Title: Uncharacterized protein (LOC100803217), Glycine max

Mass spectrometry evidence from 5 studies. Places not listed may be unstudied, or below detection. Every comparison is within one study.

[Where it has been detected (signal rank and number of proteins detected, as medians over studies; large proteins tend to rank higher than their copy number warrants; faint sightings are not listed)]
root [no. 1000 of 5500 (1 study)]
radicle [no. 970 of 3100 (1 study)]
tofu [no. 880 of 1300 (1 study)]
alternative protein food [no. 1900 of 4300 (1 study)]
leaf [no. 3200 of 7200 (1 study)]